**C0P9K2 (Heat shock 70 kDa protein, mitochondrial), Zea mays**

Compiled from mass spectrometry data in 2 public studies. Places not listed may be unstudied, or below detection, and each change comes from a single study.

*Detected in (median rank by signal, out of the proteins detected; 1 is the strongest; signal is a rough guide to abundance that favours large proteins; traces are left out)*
• embryo — #540 of 1700 (1 study)
• callus — #970 of 1400 (1 study)
• root — #2000 of 5200 (1 study)

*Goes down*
• callus induced from immature embryo (one month) vs immature embryo, in callus induced in culture from immature zygotic embryos of maize Tuxpeño VS-535 vs immature zygotic embryos of maize Tuxpeño VS-535: 1.8x (n=3)